INT6 (Eukaryotic translation initiation factor 3 subunit E) in Chaetomium thermophilum

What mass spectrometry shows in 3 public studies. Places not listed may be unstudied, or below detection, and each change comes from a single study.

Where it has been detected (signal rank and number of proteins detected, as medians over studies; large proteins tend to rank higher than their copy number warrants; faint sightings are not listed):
cultured cells [#560 of 5000 (1 study)]
mycelium [#600 of 3700 (1 study)]

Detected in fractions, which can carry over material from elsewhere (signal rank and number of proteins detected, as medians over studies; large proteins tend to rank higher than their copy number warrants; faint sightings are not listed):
cultured cells, high-molecular-weight SEC fractions [#190 of 3000 (1 study)]